## Gpx7, Glutathione peroxidase 7, Mus musculus

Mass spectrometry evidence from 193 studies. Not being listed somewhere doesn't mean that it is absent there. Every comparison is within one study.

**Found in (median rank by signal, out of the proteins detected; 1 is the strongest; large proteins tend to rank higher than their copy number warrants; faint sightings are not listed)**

calvarial osteoblasts: rank 500 of 4800 (1 study)
ovary: rank 790 of 6900 (2 studies, 780 to 790)
cardiac outflow tract: rank 880 of 6200 (1 study)
back skin: rank 680 of 3600 (1 study)
fibroblasts: rank 1100 of 7900 (1 study)
cortical astrocytes: rank 1100 of 6500 (1 study)
pericytes: rank 980 of 5000 (1 study)
paw skin: rank 1200 of 6900 (2 studies, 1000 to 1400)
cochlea: rank 600 of 1500 (1 study)
lymph node fibroblastic reticular cells: rank 860 of 2800 (1 study)
sciatic nerve: rank 1400 of 6700 (4 studies, 1200 to 2400)
subcutaneous white adipose tissue: rank 1400 of 6100 (3 studies, 1300 to 2700)
gonadal white adipocytes: rank 1600 of 7600 (1 study)
lung fibroblasts: rank 1500 of 7100 (1 study)
skin: rank 970 of 2700 (3 studies, 720 to 1300)
gonadal adipose tissue: rank 1500 of 6400 (1 study)
granulosa cells: rank 1100 of 3200 (1 study)
forepaw: rank 1200 of 3500 (1 study)
embryonic fibroblasts: rank 1600 of 6400 (12 studies, middle half 960 to 2000)
subcutaneous adipose tissue: rank 1600 of 6200 (2 studies, 1100 to 2100)
tibialis anterior muscle: rank 1100 of 3000 (1 study)
TtT/GF cells: rank 910 of 2000 (1 study)
visceral adipose tissue: rank 1700 of 6300 (2 studies, 1200 to 2100)
embryo head: rank 1800 of 7400 (1 study)
3T3-L1 adipocytes: rank 1300 of 3000 (1 study)
pancreatic epithelial cells: rank 1700 of 5400 (1 study)
skin fibroblasts: rank 1700 of 5400 (1 study)
posterior presomitic mesoderm: rank 2100 of 7400 (1 study)
anterior presomitic mesoderm: rank 2100 of 7500 (1 study)
somites: rank 2100 of 7500 (1 study)
colon: rank 2400 of 8800 (3 studies, 2200 to 4800)
primary myoblasts: rank 1600 of 4100 (1 study)
right atrium: rank 1900 of 5500 (2 studies, 1700 to 2000)
aortic root: rank 1300 of 2400 (1 study)
stomach: rank 2300 of 7700 (2 studies, 1300 to 3400)
left atrium: rank 1900 of 5300 (2 studies, 1800 to 2100)
skeletal muscle: rank 1900 of 4600 (5 studies, 520 to 3200)
CGR8 cells: rank 2200 of 6000 (1 study)
tail tendon: rank 1400 of 2300 (1 study)
heart: rank 2000 of 4800 (8 studies, middle half 1400 to 3200)
NIH-3T3 cells: rank 2000 of 4900 (5 studies, 260 to 2800)
circle of Willis: rank 1800 of 4000 (1 study)
astrocytes: rank 2400 of 6800 (2 studies, 1900 to 2900)
aorta: rank 2000 of 4600 (2 studies)
epididymal white adipose tissue: rank 2000 of 4800 (5 studies, 680 to 3000)
spermatogonia: rank 2500 of 7300 (1 study)
NSC-34 cells: rank 2500 of 6300 (1 study)
cardiac endothelial cells: rank 1400 of 2100 (1 study)
lung: rank 2500 of 6500 (12 studies, middle half 1800 to 3100)
quadriceps muscle: rank 2200 of 4700 (2 studies, 1300 to 3100)
alveolar type 2 cells: rank 2000 of 3700 (1 study)
adipose tissue: rank 2600 of 6500 (1 study)
tendon: rank 1800 of 3000 (2 studies, 1200 to 2400)
colon (Mus musculus with Citrobacter rodentium): rank 2300 of 4700 (1 study)
thoracic aorta: rank 3000 of 7900 (1 study)
MIN6 cells: rank 3100 of 8300 (1 study)
sperm: rank 2200 of 4200 (1 study)
dorsal root ganglion: rank 3100 of 7900 (3 studies, 1900 to 3400)
testis: rank 3000 of 7200 (3 studies, 2800 to 3700)
right ventricle: rank 2500 of 4900 (2 studies, 2200 to 2800)
large intestine: rank 3100 of 7300 (1 study)
heart left ventricle: rank 2600 of 5000 (1 study)
brown adipose tissue: rank 2900 of 6000 (4 studies, 2300 to 3700)
head: rank 2800 of 5800 (1 study)
diaphragm: rank 2900 of 6100 (1 study)
embryonic stem cells: rank 2900 of 6100 (13 studies, middle half 2500 to 3500)
brain endothelial cells: rank 2600 of 4900 (4 studies, 1900 to 3100)
cortical cultures (Mus musculus with Human alphaherpesvirus 1): rank 2400 of 4100 (1 study)
spinal cord stem cell cultures: rank 2800 of 4900 (1 study)
soleus muscle: rank 2800 of 4900 (4 studies, 2600 to 3600)
cortical cultures: rank 2700 of 4200 (1 study)
neuroblastoma tumor: rank 3700 of 8200 (2 studies, 2400 to 5000)
cardiomyocytes: rank 3100 of 5800 (2 studies, 2700 to 3500)
N9 microglia: rank 3300 of 6300 (1 study)
left ventricle: rank 2900 of 4900 (3 studies, 2000 to 3900)
cortical neurons: rank 3600 of 6900 (3 studies, 3600 to 5200)
intestine: rank 3800 of 7800 (2 studies, 2300 to 5300)
liver sinusoidal endothelial cells: rank 3500 of 6500 (1 study)
microglia: rank 3200 of 5200 (1 study)
gastrocnemius muscle: rank 3000 of 4700 (2 studies, 2800 to 3300)
hippocampal neurons: rank 3800 of 7300 (2 studies, 3600 to 4100)
pluripotent stem cells: rank 3800 of 7000 (1 study)
embryonic cerebral cortex: rank 3500 of 6200 (2 studies, 2900 to 4200)
liver: rank 3700 of 6500 (15 studies, middle half 2200 to 4200)
retina: rank 3500 of 5800 (1 study)
forebrain: rank 4100 of 7600 (1 study)
glomerulus: rank 3700 of 6300 (3 studies, 1100 to 3700)
tenocytes: rank 3800 of 6200 (1 study)
neocortex: rank 3600 of 5100 (1 study)
lung tumor: rank 3800 of 5500 (1 study)
hippocampus: rank 4300 of 7200 (2 studies, 4200 to 4400)
cerebellum: rank 4200 of 6900 (1 study)
embryo: rank 3800 of 5700 (1 study)
γδT17 cells: rank 4000 of 6100 (1 study)
kidney glomerulus: rank 4900 of 8800 (1 study)
proximal colon: rank 4100 of 5900 (1 study)
cortex: rank 4400 of 6700 (1 study)
MH22a cells: rank 4300 of 6300 (1 study)
forearm bone: rank 4300 of 6400 (1 study)
glomeruli: rank 5300 of 9700 (1 study)
spleen: rank 4900 of 7800 (4 studies, 3600 to 5400)
hepatocytes: rank 4700 of 7100 (2 studies, 4200 to 5300)
cultured microglia: rank 4700 of 7000 (1 study)
mammary xenograft tumor (Homo sapiens with Mus musculus): rank 5200 of 8100 (1 study)
pancreas: rank 5200 of 7900 (1 study)
striatum: rank 6100 of 8800 (1 study)

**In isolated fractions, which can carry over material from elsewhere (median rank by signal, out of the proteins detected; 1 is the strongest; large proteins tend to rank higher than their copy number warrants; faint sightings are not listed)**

brain microvessels, microvascular fragments: rank 1800 of 9100 (1 study)

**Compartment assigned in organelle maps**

endoplasmic reticulum and golgi apparatus (UniProt gives secreted): E14TG2a cells
endoplasmic reticulum (UniProt gives secreted): cortical neurons

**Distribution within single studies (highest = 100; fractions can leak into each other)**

left atrium 100, right atrium 99, right ventricle 40, left ventricle 31
subcutaneous white adipose tissue 100, gonadal adipose tissue 83, lung 51, skeletal muscle 45, down to brain 12
paw skin 100, sciatic nerve 56, dorsal root ganglion 34, dorsal spinal cord 12
fractions of neural stem cells: nucleus 100, whole 69, cytosol 29

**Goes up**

adipocyte-derived extracellular vesicles from epididymal white adipose tissue of male C57BL/6J mice, isolated by ultracentrifugation | obese vs lean mice, ultracentrifugation-isolated AdEVs | 2.6-fold (n=4)
aorta segments of adult male Ldlr-/- mice | angiotensin II infusion vs saline | 2.1-fold (n=48)
interscapular brown adipose tissue of mice | high-fat diet vs normal chow diet | 1.4-fold (n=4)
cochleae of male BALB/c mice vs cochleae of adult male BALB/c mice | neonatal vs normal-hearing adult | 4-fold (n=3)
EpCAM+ colonic epithelial cells sorted from distal colon of C57BL/6 mice | wild-type C. rodentium-attached cells (6 dpi) vs uninfected | 1.5-fold (n=3)
EpCAM+ colonic epithelial cells sorted from distal colon of C57BL/6 mice | CRM12 C. rodentium-attached cells (6 dpi) vs uninfected | 1.6-fold (n=3)
mouse embryonic fibroblasts and early iPSC colonies during reprogramming with Yamanaka factors | CYLD-deficient vs wild-type, day 3 of reprogramming | 1.6-fold (n=3)
mouse embryonic fibroblasts and early iPSC colonies during reprogramming with Yamanaka factors | CYLD-deficient vs wild-type, day 4 of reprogramming | 1.7-fold (n=3)
mouse embryonic stem cell-derived gastruloids | 120 h vs 0 h | 1.7-fold (n=3)
mouse embryonic stem cell-derived gastruloids | 96 h vs 0 h | 1.7-fold (n=3)
hearts of 26-day-old Bud23 fl/fl mice | Bud23 knockout (Mck-Cre) vs Cre-negative littermate control | 1.6-fold (n=3)
heart tissue of adult mice | transverse aortic constriction (7 days) vs sham surgery (7 days) | 1.9-fold (n=4)
hearts of mice | AAV wild-type Rbm20 vs PBS, in wild-type mice | 1.4-fold (n=4)
kidney of adult mice | unilateral ureteral obstruction vs sham operation | quantified only in UUO (n=5)
kidney of mice with hepatocyte-specific Uox deletion and control mice | liver-specific Uox knockout vs control | 2.1-fold (n=6)
left ventricle of adult mice | chronic hypoxia added to high-fat diet and L-NAME vs high-fat diet and L-NAME alone | 1.7-fold (n=5)
livers of 5-week-old HyD-LIR flox/flox mice | hepatocyte-specific HyD-LIR-Venus expression (Alb-Cre) vs HyD-LIR flox/flox control without Cre | 4.5-fold
liver of mice | CDAHFD vs regular chow | 1.7-fold (n=6)
liver of male C57BL/6 mice | CCl4 vs olive oil control | 2.2-fold (n=3)
livers of adult female mice after 24 h fasting | hepatocyte Tsc1 knockout with RagA GTP vs wild type | 1.8-fold (n=4)
cytoplasmic fraction of livers from 3-month-old C57BL/6 mice | hepatocyte-specific Atg7 knockout vs control | 15-fold
cytoplasmic fraction of livers from 3-month-old C57BL/6 mice | hepatocyte Atg7 knockout with p62 S351A vs control | 9.3-fold
cytoplasmic fraction of livers from 3-month-old C57BL/6 mice | hepatocyte Atg7 knockout with p62 T352A vs control | 5.7-fold
liver of mice | high-fat diet vs normal chow diet | 1.5-fold (n=8)
lung tissue of mice | bleomycin-induced fibrosis at day 28 vs healthy day 0 | 1.6-fold (n=4)
lung of adult C57BL/6J mice | bleomycin (21 days) vs PBS, in wild type | 1.6-fold (n=3)
primary myoblasts isolated from mouse gastrocnemius muscle and expanded in culture | ERK inhibitor (24 h) vs DMSO | 1.6-fold (n=3)
right ventricle of mice | Pkp2 conditional knockout vs control | 1.8-fold (n=5)
right ventricle of adult mice | high-fat diet, L-NAME and chronic hypoxia vs standard chow diet | 1.8-fold (n=4)
right ventricle of adult mice | chronic hypoxia vs standard chow diet (normoxia) | 1.9-fold (n=4)
right ventricle of adult mice | chronic hypoxia added to high-fat diet and L-NAME vs high-fat diet and L-NAME alone | 1.9-fold (n=5)
superior mesenteric artery of 14-week-old mice | smooth muscle-specific LRP1 knockout vs wild type | 2.5-fold (n=4)
testes of adult mice | Mov10l1 conditional knockout vs littermate control | 2.6-fold (n=5)
visceral white adipose tissue of adult male C57BL/6 mice | high-fat diet in low responders vs control diet | 1.6-fold (n=6)

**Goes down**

splenic follicular B cells from mice, sorted and activated in culture with anti-IgM and IL-4 for 24 h | Myc knockout vs control | 4.3-fold (n=3)
biceps femoris muscle of young mice | voluntary wheel running vs sedentary, male mice at ZT4 | 1.6-fold (n=3)
brain of C57BL/6J mice | 4 weeks vs 1 week of age | 4.8-fold (n=9)
mouse embryonic stem cells (E14TG2a) differentiated towards epiblast-like cells | 72 h of epiblast-like cell induction vs untreated | 1.7-fold (n=4)
mouse E14Tg2a embryonic stem cells | serum/LIF steady state vs 2iL ground state | 3.2-fold (n=3)
mouse E14Tg2a embryonic stem cells | 2iL to serum/LIF for 3 days vs 2iL | 2-fold (n=3)
mouse E14Tg2a embryonic stem cells | 2iL to serum/LIF for 7 days vs 2iL | 2.5-fold (n=3)
female 1.8 XX mouse embryonic stem cells | XO vs XX wild type | 1.5-fold (n=6)
kidney of C57BL/6J mice | 4 weeks vs 1 week of age | 5.2-fold (n=10)
liver of male C57BL/6 mice | NPLC0393 vs no NPLC0393, both with CCl4 | 1.5-fold (n=3)
liver of C57BL/6J mice | 4 weeks vs 1 week of age | 3.9-fold (n=10)
distant normal liver tissue of mice with hepatocellular carcinoma | HCC recurrence vs no recurrence | 2.6-fold (n=7)
whole lung of C57BL/6 mice | old (24 months) vs young (3 months) | quantified only in young (n=4)
quiescent primary lung fibroblasts from mice, grown to confluence in culture | 450 mOsm/l medium vs 350 mOsm/l control, both at 37 °C | 1.3-fold (n=2)
paw skin (dermis and epidermis) of C57BL/6J mice | 14-week-old vs 4-week-old females | 4.8-fold (n=4)
sciatic nerve of C57BL/6J mice | 14-week-old vs 4-week-old females | 3.1-fold (n=3)
back skin of mice | old vs young | 2.4-fold (n=4)
back skin of adult mice | imiquimod with vehicle gel vs vehicle gel only | 1.5-fold (n=6)
spleen of C57BL/6J mice | 4 weeks vs 1 week of age | 1.7-fold (n=10)

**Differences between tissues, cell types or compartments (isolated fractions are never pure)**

Mus musculus | brain capillary fraction vs whole brain lysate | 1.6-fold higher (n=4)
Mus musculus | isolated brain endothelial cells vs full brain tissue | 16-fold higher (n=4)
Mus musculus | dorsal spinal cord vs dorsal root ganglia | 2.7-fold lower (n=6)
heart tissue of mice | left atrium vs left ventricle | 2.8-fold higher (n=3)
mouse neural stem cells | nucleus vs cytosol | 2.8-fold higher (n=4)
heart tissue of mice | right atrium vs right ventricle | 2.3-fold higher (n=3)